Sus scrofa PPIF – Peptidyl-prolyl cis-trans isomerase [A0A287AP21]

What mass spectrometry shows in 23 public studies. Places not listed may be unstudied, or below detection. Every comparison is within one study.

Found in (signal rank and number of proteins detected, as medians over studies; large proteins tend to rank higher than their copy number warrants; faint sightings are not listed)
- left atrium: rank 260 of 5200 (1 study)
- right atrium: rank 300 of 5200 (1 study)
- left ventricle: rank 330 of 5000 (1 study)
- oocytes: rank 190 of 1700 (1 study)
- right ventricle: rank 370 of 5000 (1 study)
- IPEC-J2 cells (Sus scrofa with Salmonella enterica): rank 280 of 2100 (1 study)
- heart: rank 450 of 2400 (1 study)
- heart left ventricle: rank 490 of 2400 (2 studies, 360 to 630)
- heart: rank 400 of 1400 (1 study)
- IPEC-J2 cells: rank 540 of 2000 (1 study)
- liver: rank 880 of 3700 (2 studies, 780 to 980)
- longissimus dorsi muscle: rank 1200 of 5100 (1 study)
- kidney: rank 1000 of 3300 (1 study)
- pancreatic ductal organoids: rank 2000 of 8300 (1 study)
- jejunum: rank 1500 of 3500 (1 study)
- caudate nucleus: rank 1900 of 5100 (1 study)
- granulosa cells: rank 1600 of 3700 (2 studies, 1300 to 2000)
- duodenum: rank 1600 of 3500 (1 study)
- sperm: rank 1100 of 1800 (1 study)
- cerebral cortex: rank 1900 of 4600 (1 study)
- pancreas: rank 2300 of 6500 (2 studies, 600 to 3900)
- skeletal muscle: rank 1600 of 3000 (1 study)
- cecum: rank 1900 of 3500 (1 study)
- peripheral blood mononuclear cells: rank 1800 of 2800 (1 study)
- anterior pituitary cells: rank 2800 of 6400 (1 study)

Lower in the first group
- 360 days vs 60 days of age, in backfat of Ningxiang barrow pigs: 1.4x (n=3)
- 6 months vs 0 months old, small-body Lijiang pigs, in longissimus dorsi muscle of small-body Lijiang pigs: 2.2x (n=3)
- Duchenne muscular dystrophy model (DMD exon 52 deletion) vs wild type, in skeletal muscle (tibialis cranialis) of 3.5-month-old pigs: 2.1x (n=3)